**EGM_01291 Ubiquitin-fold modifier-conjugating enzyme 1 in Macaca fascicularis [G7NXA1]**

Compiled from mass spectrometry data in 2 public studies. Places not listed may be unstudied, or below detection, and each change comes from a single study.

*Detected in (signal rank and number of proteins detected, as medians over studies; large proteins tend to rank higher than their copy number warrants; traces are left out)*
spinal cord [rank 1400 of 5200 (1 study)]
cerebral cortex [rank 2300 of 5300 (1 study)]
liver [rank 3000 of 4300 (1 study)]